# Cystatin E/M (CST6) in Macaca mulatta

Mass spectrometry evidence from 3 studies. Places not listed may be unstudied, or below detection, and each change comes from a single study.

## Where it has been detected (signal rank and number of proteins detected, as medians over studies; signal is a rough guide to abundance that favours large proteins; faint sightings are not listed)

seminal plasma: rank 42 of 1600 (1 study)
cerebrospinal fluid: rank 180 of 750 (1 study)

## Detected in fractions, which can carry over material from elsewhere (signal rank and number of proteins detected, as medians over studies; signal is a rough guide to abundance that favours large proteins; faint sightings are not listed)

amniotic fluid, depleted of abundant proteins: rank 69 of 1300 (1 study)